Os07g0413800 (Os07g0413800 protein) in Oryza sativa

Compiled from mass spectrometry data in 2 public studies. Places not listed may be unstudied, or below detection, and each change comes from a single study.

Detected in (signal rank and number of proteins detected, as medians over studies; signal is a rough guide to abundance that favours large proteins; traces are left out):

- shoot	rank 2100 of 4300 (1 study)
- shoot (Oryza sativa with Rhizoctonia solani)	rank 2500 of 4300 (1 study)

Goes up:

- leaves of greenhouse-grown Oryza sativa cv. Nipponbare plants | Schizotetranychus oryzae infestation vs control | 1.5x (n=3)